**Plasmodium falciparum PF3D7_1222300 Endoplasmin, putative**

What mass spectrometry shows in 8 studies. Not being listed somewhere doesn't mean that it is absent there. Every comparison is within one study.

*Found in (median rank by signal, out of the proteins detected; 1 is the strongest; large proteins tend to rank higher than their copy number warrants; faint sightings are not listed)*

* cultured cells: #9 of 3500 (3 studies, 3 to 56)
* stage V gametocytes: #23 of 2300 (1 study)
* cultured cells (Plasmodium falciparum with Homo sapiens): #31 of 2500 (1 study)
* gametocytes: #45 of 4300 (1 study)
* asexual blood stage (Plasmodium falciparum with Homo sapiens): #57 of 5900 (1 study)

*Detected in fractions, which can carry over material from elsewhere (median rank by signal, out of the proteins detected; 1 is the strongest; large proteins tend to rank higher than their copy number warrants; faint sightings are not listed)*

* gametocytes, 45-60% sucrose fraction: #3 of 1700 (1 study)
* gametocytes, 35-45% sucrose fraction: #4 of 1700 (1 study)
* gametocytes, 25-35% sucrose fraction: #19 of 1600 (1 study)

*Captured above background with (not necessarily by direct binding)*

* anti-FLAG pull-downs from stage V gametocytes of Plasmodium falciparum NF54/iGP2 | Pfs230-FLAG pull-down vs wild-type (untagged) pull-down | 3-fold (n=3)